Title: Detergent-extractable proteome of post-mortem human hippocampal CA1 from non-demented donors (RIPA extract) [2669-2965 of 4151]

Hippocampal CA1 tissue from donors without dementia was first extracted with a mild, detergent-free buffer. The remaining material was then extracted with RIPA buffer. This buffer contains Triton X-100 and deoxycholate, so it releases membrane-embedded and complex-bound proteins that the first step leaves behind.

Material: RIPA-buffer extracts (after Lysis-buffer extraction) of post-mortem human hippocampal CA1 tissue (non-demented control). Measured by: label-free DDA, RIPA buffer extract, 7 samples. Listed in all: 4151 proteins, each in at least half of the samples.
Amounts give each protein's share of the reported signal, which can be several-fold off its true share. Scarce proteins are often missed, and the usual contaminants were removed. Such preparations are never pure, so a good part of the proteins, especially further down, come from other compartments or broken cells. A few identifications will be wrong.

* ACHE: 11 ppm, known location: synapse and secreted
* BCL2L1: 11 ppm, known location: mitochondrion and cytoplasmic vesicle
* CHDH: 11 ppm, known location: mitochondrion
* RABL3: 11 ppm
* HSDL1: 11 ppm, seen in 6 of 7, known location: mitochondrion
* SRPRB: 11 ppm, known location: endoplasmic reticulum
* PRTFDC1: 11 ppm
* HDGFL2: 11 ppm, known location: nucleus and cytoplasm
* BCLAF1: 11 ppm, known location: cytoplasm and nucleus
* AIPL1: 11 ppm, known location: cytoplasm and nucleus
* SEL1L: 11 ppm, known location: endoplasmic reticulum
* DDX6: 11 ppm, known location: cytoplasm and p-body
* SPG7: 11 ppm, known location: mitochondrion
* MMP24OS: 11 ppm
* MFF: 11 ppm, seen in 6 of 7, known location: mitochondrion and peroxisome
* TYRP1: 11 ppm, known location: melanosome membrane
* ZC3H14: 11 ppm, known location: nucleus and cytoplasm
* RPL32: 11 ppm, known location: cytoplasm
* ACOT9: 11 ppm, known location: mitochondrion
* PTBP1: 11 ppm, known location: nucleus
* TUBB2B: 11 ppm, known location: cytoplasm and cytoskeleton
* MAPDA: 11 ppm
* WBP11: 11 ppm, known location: nucleus and cytoplasm
* FBP2: 11 ppm, known location: cell junction and cytoplasm
* ASTN1: 11 ppm, known location: cell membrane and perikaryon
* KIF1A: 11 ppm, known location: cytoplasm and cytoskeleton
* ARMT1: 11 ppm
* GALM: 11 ppm, known location: cytoplasm
* NOVA2: 11 ppm, known location: nucleus
* PCSK1: 11 ppm, seen in 6 of 7, known location: cytoplasmic vesicle and secretory vesicle
* APBB1: 11 ppm, known location: cell membrane and cytoplasm
* DNAJC3: 11 ppm, known location: endoplasmic reticulum
* CMAS: 11 ppm, known location: nucleus
* RDH8: 11 ppm, seen in 6 of 7, known location: membrane
* NBEA: 11 ppm, known location: cytoplasm and membrane
* RPL36: 11 ppm, seen in 6 of 7, known location: cytoplasm and cytosol
* SLC25A25: 10 ppm, known location: mitochondrion
* ROCK1: 10 ppm, known location: cytoplasm and cytoskeleton
* BLVRA: 10 ppm, known location: cytoplasm and cytosol
* BST2: 10 ppm, known location: Golgi and cell membrane
* GNAT2: 10 ppm, known location: cell projection and cilium
* PSMD12: 10 ppm
* CACNB1: 10 ppm, known location: cell membrane and sarcolemma
* IQSEC2: 10 ppm, seen in 6 of 7, known location: cytoplasm
* P2RX7: 10 ppm, known location: cell membrane
* AP1G1: 10 ppm, known location: Golgi and cytoplasmic vesicle
* TKFC: 10 ppm
* CPLX4: 10 ppm, known location: synapse and cell membrane
* LYRM7: 10 ppm, known location: mitochondrion
* RPS13: 10 ppm, known location: cytoplasm and nucleus
* SNX1: 10 ppm, known location: endosome membrane and Golgi
* CTTNBP2: 10 ppm, seen in 6 of 7, known location: cytoplasm and cell cortex
* LACTB2: 10 ppm, known location: mitochondrion
* PLEKHA6: 10 ppm
* TMEM106B: 10 ppm, known location: late endosome membrane and lysosome
* FMNL2: 10 ppm, known location: cytoplasm
* GDPD1: 10 ppm, seen in 6 of 7, known location: cytoplasm and membrane
* PIK3IP1: 10 ppm, known location: cell membrane
* CBX5: 10 ppm, known location: nucleus and chromosome
* GOLGA8N: 10 ppm
* HNRNPH1: 10 ppm, known location: nucleus and nucleoplasm
* APPL1: 10 ppm, known location: early endosome membrane and nucleus
* NT5C3A: 10 ppm, known location: cytoplasm and endoplasmic reticulum
* CTSC: 10 ppm, known location: lysosome
* SUGP2: 10 ppm, known location: nucleus
* ENTPD1: 10 ppm, known location: membrane and caveola
* NIPSNAP3A: 10 ppm, known location: cytoplasm and cytosol
* INPP5K: 10 ppm, known location: endoplasmic reticulum and cytoplasm
* RBM3: 10 ppm, known location: nucleus and cytoplasm
* ACADSB: 10 ppm, known location: mitochondrion
* MTX1: 10 ppm, known location: membrane and mitochondrion
* RAB8B: 9.9 ppm, known location: cell membrane and cytoplasmic vesicle
* SLC17A6: 9.9 ppm, seen in 4 of 7, known location: cytoplasmic vesicle and secretory vesicle
* FGF1: 9.9 ppm, known location: secreted and cytoplasm
* C2: 9.9 ppm, seen in 6 of 7, known location: secreted and cell surface
* TRIM28: 9.9 ppm, known location: nucleus
* CACNA1B: 9.9 ppm, known location: membrane
* PTPRN2: 9.9 ppm, known location: cytoplasmic vesicle and secretory vesicle membrane
* KCTD16: 9.9 ppm, seen in 6 of 7, known location: presynaptic cell membrane and postsynaptic cell membrane
* DEK: 9.9 ppm, known location: nucleus
* LMCD1: 9.9 ppm, known location: cytoplasm and nucleus
* ARF4: 9.9 ppm, known location: Golgi and membrane
* PPIL3: 9.9 ppm
* MYL6B: 9.8 ppm
* MOBP: 9.8 ppm, known location: cytoplasm and perinuclear region
* USE1: 9.8 ppm, known location: endoplasmic reticulum
* PPP1R14C: 9.8 ppm, known location: cytoplasm and membrane
* LSR: 9.8 ppm, known location: cell membrane and cell junction
* ACTR10: 9.8 ppm, known location: cytoplasm and cytoskeleton
* H1-10: 9.7 ppm, known location: nucleus and chromosome
* EFNB2: 9.7 ppm, known location: cell membrane and cell junction
* ENTPD3: 9.7 ppm, known location: cell membrane
* COPS5: 9.7 ppm, known location: cytoplasm and cytosol
* TMED7: 9.7 ppm, known location: endoplasmic reticulum and Golgi
* CD14: 9.7 ppm, known location: cell membrane and secreted
* COPS8: 9.6 ppm, known location: cytoplasm and nucleus
* PPFIA2: 9.6 ppm, known location: cytoplasm and cell surface
* SPON1: 9.6 ppm, known location: secreted and extracellular space
* CD55: 9.6 ppm, known location: cell membrane and secreted
* BCO1: 9.6 ppm, known location: cytoplasm and cytosol
* ITSN2: 9.6 ppm, known location: cytoplasm
* GMPPB: 9.6 ppm, known location: cytoplasm
* PPP6R1: 9.6 ppm, seen in 6 of 7, known location: cytoplasm
* ADRM1: 9.5 ppm, known location: cytoplasm and nucleus
* LAMTOR3: 9.5 ppm, known location: late endosome membrane
* CCS: 9.5 ppm, known location: cytoplasm
* GCLC: 9.5 ppm
* COMMD9: 9.5 ppm, known location: nucleus and cytoplasmic vesicle
* VTN: 9.5 ppm, known location: secreted and extracellular space
* PRX: 9.5 ppm, known location: cell membrane and nucleus
* AMDHD2: 9.5 ppm
* DNAJB11: 9.5 ppm, known location: endoplasmic reticulum
* LIN7A: 9.5 ppm, known location: cell membrane and basolateral cell membrane
* ZMPSTE24: 9.4 ppm, seen in 6 of 7, known location: endoplasmic reticulum and nucleus
* OSCP1: 9.4 ppm, known location: basal cell membrane
* STK39: 9.4 ppm, known location: cytoplasm and nucleus
* PANK4: 9.4 ppm, known location: cytoplasm
* TTC38: 9.4 ppm
* CD163: 9.4 ppm, known location: secreted and cell membrane
* MSI1: 9.3 ppm, known location: cytoplasm and nucleus
* TMEM9: 9.3 ppm, known location: lysosome and late endosome membrane
* FLT1: 9.3 ppm, known location: cell membrane and endosome
* LRIT1: 9.3 ppm, known location: endoplasmic reticulum and cell projection
* RPL22: 9.3 ppm, known location: cytoplasm
* BDH2: 9.3 ppm, known location: cytoplasm
* SPAG7: 9.3 ppm, known location: nucleus
* BAG4: 9.2 ppm, known location: cytoplasm
* KLC2: 9.2 ppm, known location: cytoplasm and cytoskeleton
* TMED5: 9.2 ppm, known location: endoplasmic reticulum and Golgi
* SYPL1: 9.2 ppm, known location: cytoplasmic vesicle membrane and melanosome
* CHST14: 9.2 ppm, known location: Golgi
* PHYHD1: 9.2 ppm, seen in 5 of 7
* EHD1: 9.1 ppm, known location: recycling endosome membrane and early endosome membrane
* DHPS: 9.1 ppm
* FKBP5: 9.1 ppm, known location: cytoplasm and nucleus
* FECH: 9.1 ppm, known location: mitochondrion
* BABAM1: 9.1 ppm, known location: cytoplasm and nucleus
* ZFAND2B: 9.1 ppm, known location: endoplasmic reticulum
* MPRIP: 9.1 ppm, known location: cytoplasm and cytoskeleton
* GGA3: 9 ppm, known location: Golgi and endosome membrane
* BRAF: 9 ppm, known location: nucleus and cytoplasm
* RPS17: 9 ppm, known location: cytoplasm and nucleus
* WDR91: 9 ppm, known location: early endosome membrane and late endosome membrane
* LGI1: 9 ppm, known location: secreted and synapse
* BPNT2: 9 ppm, known location: Golgi
* LYRM9: 9 ppm
* H3-7: 9 ppm, known location: nucleus and chromosome
* TULP1: 9 ppm, known location: cytoplasm and cell membrane
* DOLPP1: 9 ppm, seen in 6 of 7, known location: endoplasmic reticulum
* NEU1: 9 ppm, known location: lysosome and cell membrane
* RELCH: 8.9 ppm, known location: recycling endosome and Golgi
* SLC30A1: 8.9 ppm, seen in 6 of 7, known location: cell membrane and basolateral cell membrane
* JUP: 8.9 ppm, known location: cell junction and adherens junction
* VAMP5: 8.9 ppm, known location: cell membrane and endomembrane system
* NPDC1: 8.9 ppm, known location: membrane
* SAFB2: 8.9 ppm, seen in 6 of 7, known location: cytoplasm and nucleus
* RAB6B: 8.9 ppm, known location: Golgi and endoplasmic reticulum
* SLC6A20: 8.9 ppm, known location: apical cell membrane
* LUZP1: 8.8 ppm, known location: cytoplasm and cytoskeleton
* COBLL1: 8.8 ppm
* RPL35: 8.8 ppm, known location: cytoplasm
* TIMM8B: 8.8 ppm, known location: mitochondrion
* GOLGA5: 8.7 ppm, known location: Golgi
* SRGAP2: 8.7 ppm, seen in 6 of 7, known location: cell membrane and cell projection
* RGS12: 8.7 ppm, seen in 6 of 7, known location: nucleus and cytoplasm
* IGHG3: 8.7 ppm, known location: secreted and cell membrane
* HMGN1: 8.7 ppm, known location: nucleus and cytoplasm
* GSTT2B: 8.7 ppm, known location: cytoplasm and cytosol
* SNRNP70: 8.7 ppm, seen in 6 of 7, known location: nucleus and nucleoplasm
* CTBP2: 8.7 ppm, known location: nucleus and synapse
* RAB27B: 8.6 ppm, known location: membrane and late endosome
* KPNA1: 8.6 ppm, known location: cytoplasm and nucleus
* EML3: 8.6 ppm, known location: cytoplasm and cytoskeleton
* KYAT1: 8.6 ppm, known location: cytoplasm and cytosol
* CCDC9: 8.5 ppm
* FAM107A: 8.5 ppm, seen in 6 of 7, known location: nucleus and cytoplasm
* NSDHL: 8.5 ppm, known location: endoplasmic reticulum and lipid droplet
* TMEM126A: 8.5 ppm, known location: mitochondrion
* PLOD2: 8.5 ppm, known location: rough endoplasmic reticulum membrane
* CRPPA: 8.5 ppm, known location: cytoplasm and cytosol
* EMC3: 8.5 ppm, seen in 6 of 7, known location: endoplasmic reticulum
* AK2: 8.5 ppm, known location: mitochondrion
* PPP1CA: 8.5 ppm, seen in 6 of 7, known location: cytoplasm and nucleus
* ATXN2: 8.5 ppm, known location: cytoplasm
* REEP1: 8.5 ppm, known location: membrane and mitochondrion
* IQSEC3: 8.5 ppm, known location: cytoplasm and postsynaptic density
* RAP1GAP2: 8.4 ppm, known location: cytoplasm and perinuclear region
* DR1: 8.4 ppm, known location: nucleus
* ZPR1: 8.4 ppm, seen in 6 of 7, known location: nucleus and nucleolus
* CNN1: 8.4 ppm
* DCUN1D1: 8.4 ppm, known location: nucleus and cytoplasm
* RPL15: 8.4 ppm, known location: cytoplasm
* APOL2: 8.4 ppm, known location: cytoplasm
* PNPLA8: 8.4 ppm, known location: endoplasmic reticulum and mitochondrion
* SMAP1: 8.4 ppm, known location: cell membrane
* ENTPD2: 8.4 ppm, seen in 6 of 7, known location: cell membrane and endoplasmic reticulum
* UPF1: 8.4 ppm, known location: cytoplasm and p-body
* PRPH: 8.3 ppm, known location: cytoplasm and cytoskeleton
* PTPRS: 8.3 ppm, known location: cell membrane and cell projection
* ABHD12: 8.3 ppm, known location: endoplasmic reticulum
* VIRMA: 8.3 ppm, known location: nucleus and nucleoplasm
* F3: 8.3 ppm, known location: membrane and secreted
* PTP4A2: 8.3 ppm, known location: cell membrane and early endosome
* MEGF10: 8.3 ppm, known location: cell membrane and cell projection
* SPTB: 8.3 ppm, known location: cytoplasm and cytoskeleton
* PPBP: 8.3 ppm, seen in 6 of 7, known location: secreted
* ITM2B: 8.2 ppm, known location: Golgi and cell membrane
* CFDP1: 8.2 ppm, seen in 6 of 7, known location: chromosome and centromere
* CPQ: 8.2 ppm, known location: endoplasmic reticulum and Golgi
* TMEFF2: 8.2 ppm, known location: membrane and secreted
* NDUFB2: 8.2 ppm, known location: mitochondrion
* GOLGA4: 8.2 ppm, seen in 6 of 7, known location: cytoplasm and Golgi
* TBCC: 8.2 ppm, known location: cytoplasm
* BSCL2: 8.2 ppm, known location: endoplasmic reticulum and lipid droplet
* SATB2: 8.2 ppm, known location: nucleus
* OGFR: 8.2 ppm, seen in 6 of 7, known location: cytoplasm and nucleus
* SEC23A: 8.1 ppm, known location: cytoplasmic vesicle and copii-coated vesicle membrane
* NT5C2: 8.1 ppm, known location: cytoplasm and cytosol
* STK24: 8.1 ppm, known location: cytoplasm and nucleus
* TIAL1: 8.1 ppm, known location: nucleus and cytoplasm
* PC: 8.1 ppm, known location: mitochondrion
* ATL2: 8.1 ppm, known location: endoplasmic reticulum
* TM9SF2: 8.1 ppm, seen in 6 of 7, known location: endosome membrane and Golgi
* NIPAL3: 8.1 ppm, known location: membrane
* RPL36AL: 8.1 ppm, known location: cytoplasm
* KRAS: 8 ppm, known location: cell membrane and endomembrane system
* HBG1: 8 ppm
* LTBP2: 8 ppm, known location: secreted and extracellular space
* MAGED2: 8 ppm
* PIGO: 8 ppm, known location: endoplasmic reticulum
* WDR12: 8 ppm, known location: nucleus and nucleolus
* SMARCA5: 7.9 ppm, known location: nucleus and chromosome
* ADGRL1: 7.9 ppm, known location: cell membrane and cell projection
* RETREG3: 7.9 ppm, known location: endoplasmic reticulum
* NUDT16L1: 7.9 ppm, known location: nucleus
* PLSCR4: 7.9 ppm, known location: cell membrane and nucleus
* ITGB8: 7.8 ppm, known location: cell membrane
* CHCHD5: 7.8 ppm, known location: mitochondrion
* RBM10: 7.8 ppm, known location: nucleus
* PSMC4: 7.8 ppm, known location: cytoplasm and nucleus
* DNAJB1: 7.8 ppm, known location: cytoplasm and nucleus
* SEC61B: 7.8 ppm, known location: endoplasmic reticulum
* RRH: 7.8 ppm, known location: membrane
* UBFD1: 7.7 ppm
* ARHGAP21: 7.7 ppm, seen in 6 of 7, known location: Golgi and cell junction
* COL4A2: 7.7 ppm, known location: secreted and extracellular space
* MFAP2: 7.7 ppm, known location: secreted and extracellular space
* DNAJB4: 7.7 ppm, known location: cytoplasm and cell membrane
* PTBP2: 7.7 ppm, known location: nucleus
* DCTD: 7.7 ppm
* WASH2P: 7.7 ppm, known location: early endosome membrane and recycling endosome membrane
* UCHL3: 7.7 ppm, known location: cytoplasm
* SNX6: 7.6 ppm, known location: early endosome and early endosome membrane
* KCNB1: 7.6 ppm, known location: cell membrane and perikaryon
* MANBAL: 7.6 ppm, seen in 6 of 7, known location: membrane
* HIBCH: 7.6 ppm, known location: mitochondrion
* WWOX: 7.6 ppm, seen in 6 of 7, known location: cytoplasm and nucleus
* MRI1: 7.6 ppm, known location: nucleus and cytoplasm
* PRUNE2: 7.6 ppm, known location: cytoplasm
* FUBP3: 7.6 ppm, known location: nucleus
* CDKL5: 7.6 ppm, known location: nucleus and cytoplasm
* NUDT21: 7.6 ppm, known location: nucleus and cytoplasm
* DPP8: 7.5 ppm, known location: cytoplasm
* SERPINA7: 7.5 ppm, known location: secreted
* GFER: 7.5 ppm, known location: mitochondrion and cytoplasm
* LSP1: 7.5 ppm, known location: cell membrane
* PPCS: 7.5 ppm, seen in 6 of 7
* LYN: 7.5 ppm, seen in 6 of 7, known location: cell membrane and nucleus
* TAFA2: 7.5 ppm, known location: cytoplasm and nucleus
* ESPN: 7.4 ppm, known location: cytoplasm and cytoskeleton
* ASAP1: 7.4 ppm, known location: cytoplasm and membrane
* CCT6B: 7.4 ppm, known location: cytoplasm
* OPTC: 7.4 ppm, known location: secreted and extracellular space
* ACSL1: 7.4 ppm, known location: mitochondrion and peroxisome
* ARGLU1: 7.4 ppm, known location: nucleus and chromosome
* CYBRD1: 7.4 ppm, seen in 6 of 7, known location: cell membrane and apical cell membrane
* MT1B: 7.4 ppm, seen in 6 of 7
* HARS1: 7.4 ppm, known location: cytoplasm
* MANBA: 7.4 ppm, known location: lysosome
* SERINC1: 7.3 ppm, seen in 6 of 7, known location: endoplasmic reticulum
* TXN2: 7.3 ppm, known location: mitochondrion
* DUSP3: 7.3 ppm, seen in 6 of 7, known location: nucleus and cytoplasm
* AGAP1: 7.3 ppm, known location: cytoplasm
* RPL18A: 7.3 ppm, known location: cytoplasm
* GRM5: 7.3 ppm, known location: cell membrane
* ATP6V1B1: 7.2 ppm, known location: apical cell membrane and basolateral cell membrane
* ANO6: 7.2 ppm, known location: cell membrane
* PDZD8: 7.2 ppm, known location: endoplasmic reticulum
* FSTL1: 7.2 ppm, known location: secreted
* TES: 7.2 ppm, known location: cytoplasm and cell junction
* SAA4: 7.2 ppm, known location: secreted
* BORCS5: 7.2 ppm, known location: lysosome
* RP1L1: 7.2 ppm, seen in 6 of 7, known location: cytoplasm and cytoskeleton
* PMVK: 7.1 ppm, known location: cytoplasm and cytosol
* DPP9: 7.1 ppm, known location: cytoplasm and cytosol
* SMAP2: 7.1 ppm, known location: cytoplasm
* RRAS: 7.1 ppm, seen in 5 of 7, known location: cell membrane